Title: LOC100812918 – 2-isopropylmalate synthase in Glycine max

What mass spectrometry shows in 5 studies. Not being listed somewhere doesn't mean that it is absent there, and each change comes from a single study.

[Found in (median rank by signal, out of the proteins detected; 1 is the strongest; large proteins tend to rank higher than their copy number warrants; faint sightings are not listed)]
radicle; no. 590 of 3100 (1 study)
tofu; no. 440 of 1300 (1 study)
leaf; no. 870 of 4500 (2 studies, 860 to 870)
miso (microbial community with Glycine max); no. 570 of 1200 (1 study)
root; no. 1600 of 5500 (1 study)